P27 protein (Tc00.1047053508823.70), Trypanosoma cruzi

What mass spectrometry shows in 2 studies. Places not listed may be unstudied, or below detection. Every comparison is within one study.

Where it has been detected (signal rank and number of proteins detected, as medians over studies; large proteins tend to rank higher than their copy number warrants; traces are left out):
  cultured cells	#210 of 1900 (1 study)
  cultured cells	#260 of 1900 (1 study)
  epimastigotes	#550 of 7500 (1 study)
  trypomastigotes	#410 of 3400 (1 study)
  amastigotes	#630 of 4700 (1 study)